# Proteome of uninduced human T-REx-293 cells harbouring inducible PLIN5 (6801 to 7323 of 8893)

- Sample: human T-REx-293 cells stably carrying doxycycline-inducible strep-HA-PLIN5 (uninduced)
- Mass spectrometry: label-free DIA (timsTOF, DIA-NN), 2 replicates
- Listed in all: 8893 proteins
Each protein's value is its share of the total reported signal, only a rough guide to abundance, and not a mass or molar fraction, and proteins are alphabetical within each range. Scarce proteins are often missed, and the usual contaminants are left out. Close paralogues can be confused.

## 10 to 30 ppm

| gene | accession |
| --- | --- |
| ABCB8 | Q9NUT2 |
| ABCG2 | Q9UNQ0 |
| ABHD13 | Q7L211 |
| ABHD17A | Q96GS6 |
| ABITRAM | Q9NX38 |
| ABRAXAS1 | Q6UWZ7 |
| ACAD8 | Q9UKU7 |
| ACP6 | Q9NPH0 |
| ADA | P00813 |
| ADAMTS1 | Q9UHI8 |
| ADARB1 | P78563 |
| ADCY9 | O60503 |
| ADGRA3 | Q8IWK6 |
| ADGRG6 | Q86SQ4 |
| ADNP2 | Q6IQ32 |
| AGAP1 | Q9UPQ3 |
| AIG1 | Q9NVV5 |
| AKAP10 | O43572 |
| ALG14 | Q96F25 |
| AMMECR1L | Q6DCA0 |
| AP3M2 | P53677 |
| AP4M1 | O00189 |
| AP5B1 | Q2VPB7 |
| APOBEC3F | Q8IUX4 |
| AREL1 | O15033 |
| ARHGAP22 | Q7Z5H3 |
| ARHGEF16 | Q5VV41 |
| ARID3A | Q99856 |
| ARID4A | P29374 |
| ARL6IP6 | Q8N6S5 |
| ARMC9 | Q7Z3E5 |
| ARMCX2 | Q7L311 |
| ARRB1 | P49407 |
| AS3MT | Q9HBK9 |
| ASAP1 | Q9ULH1 |
| ASH1L | Q9NR48 |
| ASL | P04424 |
| ATF2 | P15336 |
| ATF3 | P18847 |
| ATN1 | P54259 |
| ATP11A | P98196 |
| ATP5MJ | P56378 |
| ATP8A1 | Q9Y2Q0 |
| ATXN7 | O15265 |
| AVEN | Q9NQS1 |
| B3GNT2 | Q9NY97 |
| B4GALT4 | O60513 |
| B9D2 | Q9BPU9 |
| BACE2 | Q9Y5Z0 |
| BAHD1 | Q8TBE0 |
| BBS7 | Q8IWZ6 |
| BCL2L1 | Q07817 |
| BICD1 | Q96G01 |
| BIN1 | O00499 |
| BMPR1A | P36894 |
| BTBD1 | Q9H0C5 |
| C15orf39 | Q6ZRI6 |
| C1orf21 | Q9H246 |
| C1orf226 | A1L170 |
| C1orf50 | Q9BV19 |
| C2CD4C | Q8TF44 |
| C2orf76 | Q3KRA6 |
| C3 | P01024 |
| C4A | P0C0L4 |
| CA5B | Q9Y2D0 |
| CAMKMT | Q7Z624 |
| CCDC174 | Q6PII3 |
| CCDC28A | Q8IWP9 |
| CCDC71L | Q8N9Z2 |
| CCNE1 | P24864 |
| CCNQ | Q8N1B3 |
| CD58 | P19256 |
| CD59 | P13987 |
| CDC20B | Q86Y33 |
| CDC37L1 | Q7L3B6 |
| CDKN2C | P42773 |
| CDPF1 | Q6NVV7 |
| CDYL2 | Q8N8U2 |
| CEBPA | P49715 |
| CENPL | Q8N0S6 |
| CENPQ | Q7L2Z9 |
| CENPS | Q8N2Z9 |
| CEP128 | Q6ZU80 |
| CEP350 | Q5VT06 |
| CEP44 | Q9C0F1 |
| CERS1 | P27544 |
| CERS5 | Q8N5B7 |
| CHD6 | Q8TD26 |
| CHM | P24386 |
| CHST3 | Q7LGC8 |
| CHURC1 | Q8WUH1 |
| CKAP2L | Q8IYA6 |
| CLEC16A | Q2KHT3 |
| CLIP2 | Q9UDT6 |
| CMTM3 | Q96MX0 |
| CMTR2 | Q8IYT2 |
| CNNM1 | Q9NRU3 |
| CNNM2 | Q9H8M5 |
| COBLL1 | Q53SF7 |
| COL6A1 | P12109 |
| COL7A1 | Q02388 |
| COMMD5 | Q9GZQ3 |
| CPEB4 | Q17RY0 |
| CRACD | Q6ZU35 |
| CRELD1 | Q96HD1 |
| CRTC1 | Q6UUV9 |
| CRTC2 | Q53ET0 |
| CRYL1 | Q9Y2S2 |
| CSNK1G1 | Q9HCP0 |
| CUEDC1 | Q9NWM3 |
| CYB561A3 | Q8NBI2 |
| CYB561D2 | O14569 |
| CYBRD1 | Q53TN4 |
| CYHR1 | Q6ZMK1 |
| CYP2S1 | Q96SQ9 |
| CYTH1 | Q15438 |
| DAB2IP | Q5VWQ8 |
| DCAF10 | Q5QP82 |
| DCBLD2 | Q96PD2 |
| DECR2 | Q9NUI1 |
| DENND4B | O75064 |
| DEPDC1 | Q5TB30 |
| DEPDC7 | Q96QD5 |
| DHRS4L2 | Q6PKH6 |
| DIS3L | Q8TF46 |
| DLG5 | Q8TDM6 |
| DLGAP4 | Q9Y2H0 |
| DMWD | Q09019 |
| DNAAF2 | Q9NVR5 |
| DNLZ | Q5SXM8 |
| DOP1A | Q5JWR5 |
| DPP8 | Q6V1X1 |
| DTWD2 | Q8NBA8 |
| DTX3L | Q8TDB6 |
| DUSP14 | O95147 |
| DVL3 | Q92997 |
| E2F6 | O75461 |
| EBF3 | Q9H4W6 |
| EEF1AKMT2 | Q5JPI9 |
| EEF2K | O00418 |
| EEPD1 | Q7L9B9 |
| EFR3A | Q14156 |
| ELAC1 | Q9H777 |
| EME1 | Q96AY2 |
| EML3 | Q32P44 |
| EMSY | Q7Z589 |
| EPC2 | Q52LR7 |
| EPHA4 | P54764 |
| EPHX2 | P34913 |
| ERBB2 | P04626 |
| ERICH5 | Q6P6B1 |
| ETFRF1 | Q6IPR1 |
| ETV3 | P41162 |
| EVI5 | O60447 |
| EVL | Q9UI08 |
| EXO1 | Q9UQ84 |
| F2RL1 | P55085 |
| F8A1 | P23610 |
| FAAH | O00519 |
| FAM118A | Q9NWS6 |
| FAM171A2 | A8MVW0 |
| FAM53C | Q9NYF3 |
| FBRSL1 | Q9HCM7 |
| FBXO44 | Q9H4M3 |
| FCHSD1 | Q86WN1 |
| FKBPL | Q9UIM3 |
| FLYWCH1 | Q4VC44 |
| FOXE1 | O00358 |
| FOXJ2 | Q9P0K8 |
| FOXP1 | Q9H334 |
| FUT11 | Q495W5 |
| GAB1 | Q13480 |
| GABARAPL1 | Q9H0R8 |
| GALNT4 | Q8N4A0 |
| GALT | P07902 |
| GCHFR | P30047 |
| GDPGP1 | Q6ZNW5 |
| GET1 | O00258 |
| GFOD1 | Q9NXC2 |
| GFOD2 | Q3B7J2 |
| GGNBP2 | Q9H3C7 |
| GLRX | P35754 |
| GLRX2 | Q9NS18 |
| GMEB1 | Q9Y692 |
| GNA12 | Q03113 |
| GNB5 | O14775 |
| GNPTG | Q9UJJ9 |
| GOLGA6L22 | H0YM25 |
| GPANK1 | O95872 |
| GPC1 | P35052 |
| GPRC5C | Q9NQ84 |
| GRAMD2B | Q96HH9 |
| GRIP1 | Q9Y3R0 |
| GSKIP | Q9P0R6 |
| H1-6 | P22492 |
| HABP4 | Q5JVS0 |
| HAUS7 | Q99871 |
| HECTD4 | Q9Y4D8 |
| HES1 | Q14469 |
| HIC2 | Q96JB3 |
| HIPK2 | Q9H2X6 |
| HMG20B | Q9P0W2 |
| HOMER2 | Q9NSB8 |
| HOMEZ | Q8IX15 |
| HOXC11 | O43248 |
| HSF2 | Q03933 |
| HSPA12B | Q96MM6 |
| IFT122 | Q9HBG6 |
| IFT20 | Q8IY31 |
| IFT43 | Q96FT9 |
| IL18 | Q14116 |
| ING3 | Q9NXR8 |
| INO80E | Q8NBZ0 |
| IQSEC1 | Q6DN90 |
| IRS2 | Q9Y4H2 |
| ISL2 | Q96A47 |
| JARID2 | Q92833 |
| JCAD | Q9P266 |
| KAT2A | Q92830 |
| KATNAL1 | Q9BW62 |
| KATNBL1 | Q9H079 |
| KAZN | Q674X7 |
| KBTBD2 | Q8IY47 |
| KCTD18 | Q6PI47 |
| KDELR3 | O43731 |
| KDM4A | O75164 |
| KIAA0586 | Q9BVV6 |
| KIAA0753 | Q2KHM9 |
| KIAA0930 | Q6ICG6 |
| KLHDC2 | Q9Y2U9 |
| KLHL18 | O94889 |
| KSR1 | Q8IVT5 |
| LAMA4 | Q16363 |
| LARP6 | Q9BRS8 |
| LEF1 | Q9UJU2 |
| LGALSL | Q3ZCW2 |
| LIAS | O43766 |
| LIAT1 | Q6ZQX7 |
| LIMCH1 | Q9UPQ0 |
| LMTK2 | Q8IWU2 |
| LYSMD1 | Q96S90 |
| LZTS2 | Q9BRK4 |
| MADD | Q8WXG6 |
| MAN2A2 | P49641 |
| MAN2B2 | Q9Y2E5 |
| MANBA | O00462 |
| MAP1A | P78559 |
| MAP3K1 | Q13233 |
| MAP3K15/MAP3K5 | Q6ZN16 |
| MAP9 | Q49MG5 |
| MARF1 | Q9Y4F3 |
| MAST2 | Q6P0Q8 |
| MBD4 | O95243 |
| MBD6 | Q96DN6 |
| MCF2L | O15068 |
| MED13L | Q71F56 |
| MEF2A/MEF2C/MEF2D | Q02078 |
| MEIS1/MEIS2 | O00470 |
| MEIS2 | O14770 |
| METTL25 | Q8N6Q8 |
| METTL26 | Q96S19 |
| METTL8 | Q9H825 |
| MFHAS1 | Q9Y4C4 |
| MFSD8 | Q8NHS3 |
| MFSD9 | Q8NBP5 |
| MICAL1 | Q8TDZ2 |
| MIER3 | Q7Z3K6 |
| MIIP | Q5JXC2 |
| MINDY1 | Q8N5J2 |
| MISP | Q8IVT2 |
| MKRN1 | Q9UHC7 |
| MND1 | Q9BWT6 |
| MOSPD1 | Q9UJG1 |
| MRPL35 | Q9NZE8 |
| MSL2 | Q9HCI7 |
| MTIF3 | Q9H2K0 |
| MTMR4 | Q9NYA4 |
| MTRF1 | O75570 |
| MTSS2 | Q765P7 |
| MUS81 | Q96NY9 |
| MYH7 | P12883 |
| MYO5C | Q9NQX4 |
| MYOF | Q9NZM1 |
| N4BP2 | Q86UW6 |
| NABP2 | Q9BQ15 |
| NBR1 | Q14596 |
| NCKAP5 | O14513 |
| NCKAP5L | Q9HCH0 |
| NCOA3 | Q9Y6Q9 |
| NCOA6 | Q14686 |
| NDRG2 | Q9UN36 |
| NDUFAF6 | Q330K2 |
| NEBL | O76041 |
| NECTIN1 | Q15223 |
| NEIL2 | Q969S2 |
| NEK4 | P51957 |
| NES | P48681 |
| NET1 | Q7Z628 |
| NFATC1 | O95644 |
| NFATC3 | Q12968 |
| NFE2L1 | Q14494 |
| NIN | Q8N4C6 |
| NRXN3 | Q9Y4C0 |
| NSMAF | Q92636 |
| NTAN1 | Q96AB6 |
| NUDT2 | P50583 |
| NUMBL | Q9Y6R0 |
| OGFOD3 | Q6PK18 |
| OGFRL1 | Q5TC84 |
| ORAI1 | Q96D31 |
| PABIR1 | Q96E09 |
| PAQR3 | Q6TCH7 |
| PARP12 | Q9H0J9 |
| PARP9 | Q8IXQ6 |
| PASK | Q96RG2 |
| PATZ1 | Q9HBE1 |
| PCMTD2 | Q9NV79 |
| PDE3B | Q13370 |
| PDSS2 | Q86YH6 |
| PECR | Q9BY49 |
| PFKFB4 | Q16877 |
| PGAP1 | Q75T13 |
| PGBD5 | Q8N414 |
| PGPEP1 | Q9NXJ5 |
| PHC3 | Q8NDX5 |
| PHF12 | Q96QT6 |
| PHF20 | Q9BVI0 |
| PHLDB1 | Q86UU1 |
| PHLDB2 | Q86SQ0 |
| PHLPP1 | O60346 |
| PHLPP2 | Q6ZVD8 |
| PHYH | O14832 |
| PIMREG | Q9BSJ6 |
| PIP5K1C | O60331 |
| PITPNC1 | Q9UKF7 |
| PKD2 | Q13563 |
| PKLR | P30613 |
| PLEKHG2 | Q9H7P9 |
| PLXNA2 | O75051 |
| PNMA1 | Q8ND90 |
| POLR2F | P61218 |
| POMT1 | Q9Y6A1 |
| POT1 | Q9NUX5 |
| PPP1R13B | Q96KQ4 |
| PPP1R21 | Q6ZMI0 |
| PRKCB | P05771 |
| PRKD3 | O94806 |
| PRMT9 | Q6P2P2 |
| PROSER1 | Q86XN7 |
| PROSER3 | Q2NL68 |
| PTCD2 | Q8WV60 |
| PTEN | P60484 |
| PTGR1 | Q14914 |
| PTPN3 | P26045 |
| PTPN6 | P29350 |
| PTPRM | P28827 |
| PTX3 | P26022 |
| PWWP2A | Q96N64 |
| PXDN | Q92626 |
| R3HCC1L | Q7Z5L2 |
| R3HDM1 | Q15032 |
| RAB20 | Q9NX57 |
| RAB27B | O00194 |
| RAB32 | Q13637 |
| RAB3D | O95716 |
| RABL2A/RABL2B | Q9UBK7 |
| RALGPS2 | Q86X27 |
| RAPGEF2 | Q9Y4G8 |
| RASA3 | Q14644 |
| RBFA | Q8N0V3 |
| REV3L | O60673 |
| REXO1 | Q8N1G1 |
| RHOBTB3 | O94955 |
| RIMKLB | Q9ULI2 |
| RIOK3 | O14730 |
| RNASEL | Q05823 |
| RNF13 | O43567 |
| RNF167 | Q9H6Y7 |
| ROBO2 | Q9HCK4 |
| RPGR | Q92834 |
| RSAD1 | Q9HA92 |
| RTKN2 | Q8IZC4 |
| RUNDC1 | Q96C34 |
| SAC3D1 | A6NKF1 |
| SALL1 | Q9NSC2 |
| SAMD11 | Q96NU1 |
| SAV1 | Q9H4B6 |
| SCAI | Q8N9R8 |
| SEL1L2 | Q5TEA6 |
| SENP5 | Q96HI0 |
| SENP7 | Q9BQF6 |
| SERINC3 | Q13530 |
| SETD1B | Q9UPS6 |
| SGMS1 | Q86VZ5 |
| SGO2 | Q562F6 |
| SH3BP1 | Q9Y3L3 |
| SH3BP5 | O60239 |
| SH3GL3 | Q99963 |
| SH3PXD2B | A1X283 |
| SIK2 | Q9H0K1 |
| SIPA1L2 | Q9P2F8 |
| SLC22A5 | O76082 |
| SLC25A37 | Q9NYZ2 |
| SLC25A46 | Q96AG3 |
| SLC35B3 | Q9H1N7 |
| SLC37A3 | Q8NCC5 |
| SLC39A1 | Q9NY26 |
| SLX4 | Q8IY92 |
| SMCR8 | Q8TEV9 |
| SMIM8 | Q96KF7 |
| SMUG1 | Q53HV7 |
| SMYD4 | Q8IYR2 |
| SNAPC2 | Q13487 |
| SNRNP48 | Q6IEG0 |
| SNX14 | Q9Y5W7 |
| SNX25 | Q9H3E2 |
| SNX29 | Q8TEQ0 |
| SNX7 | Q9UNH6 |
| SOX2 | P48431 |
| SP110 | Q9HB58 |
| SPG7 | Q9UQ90 |
| SPINDOC | Q9BUA3 |
| SPINT2 | O43291 |
| SPOP | O43791 |
| SPPL2B | Q8TCT7 |
| SPTB | P11277 |
| SPTBN5 | Q9NRC6 |
| SREBF1 | P36956 |
| SS18 | Q15532 |
| STARD9 | Q9P2P6 |
| STAT2 | P52630 |
| STK25 | O00506 |
| STOML1 | Q9UBI4 |
| STRADA | Q7RTN6 |
| SYNE3 | Q6ZMZ3 |
| SYTL5 | Q8TDW5 |
| TAB3 | Q8N5C8 |
| TAF1C | Q15572 |
| TAF1D | Q9H5J8 |
| TBC1D22B | Q9NU19 |
| TBCEL | Q5QJ74 |
| TBL1X | O60907 |
| TBX3 | O15119 |
| TCF7L2 | Q9NQB0 |
| TEAD1 | P28347 |
| TECPR2 | O15040 |
| TFPT | P0C1Z6 |
| TGFBRAP1 | Q8WUH2 |
| THBS1 | P07996 |
| TIMP1 | P01033 |
| TLX1 | P31314 |
| TMCO6 | Q96DC7 |
| TMEM135 | Q86UB9 |
| TMEM161B | Q8NDZ6 |
| TMEM164 | Q5U3C3 |
| TMEM208 | Q9BTX3 |
| TMEM39B | Q9GZU3 |
| TMUB2 | Q71RG4 |
| TOMM40L | Q969M1 |
| TP53I3 | Q53FA7 |
| TPPP | O94811 |
| TRDMT1 | O14717 |
| TRIM3 | O75382 |
| TRIM36 | Q9NQ86 |
| TSC22D1 | Q15714 |
| TSKU | Q8WUA8 |
| TSPYL2 | Q9H2G4 |
| TTC12 | Q9H892 |
| TTC3 | P53804 |
| TTC39A | Q5SRH9 |
| TTC8 | Q8TAM2 |
| TTPAL | Q9BTX7 |
| TUBE1 | Q9UJT0 |
| TUSC2 | O75896 |
| TYK2 | P29597 |
| TYW5 | A2RUC4 |
| UBE3D | Q7Z6J8 |
| UBL3 | O95164 |
| UBL7 | Q96S82 |
| ULK1 | O75385 |
| UNC13B | O14795 |
| USP34 | Q70CQ2 |
| USP46 | P62068 |
| USPL1 | Q5W0Q7 |
| UST | Q9Y2C2 |
| VPS37C | A5D8V6 |
| VPS8 | Q8N3P4 |
| WASF3 | Q9UPY6 |
| WDR24 | Q96S15 |
| WNK2 | Q9Y3S1 |
| WWP1 | Q9H0M0 |
| YJU2B | P13994 |
| YY1AP1 | Q9H869 |
| ZBTB44 | Q8NCP5 |
| ZBTB7A | O95365 |
| ZC3H3 | Q8IXZ2 |
| ZC3HAV1L | Q96H79 |
| ZDHHC17 | Q8IUH5 |
| ZDHHC18 | Q9NUE0 |
| ZEB1 | P37275 |
| ZFP1 | Q6P2D0 |
| ZFP82 | Q8N141 |
| ZFP90 | Q8TF47 |
| ZFYVE21 | Q9BQ24 |
| ZFYVE26 | Q68DK2 |
| ZHX1 | Q9UKY1 |
| ZMYND11 | Q15326 |
| ZNF184 | Q99676 |
| ZNF226 | Q9NYT6 |
| ZNF260 | Q3ZCT1 |
| ZNF362 | Q5T0B9 |
| ZNF503 | Q96F45 |
| ZNF511 | Q8NB15 |
| ZNF518A | Q6AHZ1 |
| ZNF668 | Q96K58 |
| ZNF7 | P17097 |
| ZNF770 | Q6IQ21 |
| ZNF8 | P17098 |
| ZNF829 | Q3KNS6 |
| ZRANB1 | Q9UGI0 |
| ZRANB3 | Q5FWF4 |
| ZSCAN26 | Q16670 |
| ZSWIM7 | Q19AV6 |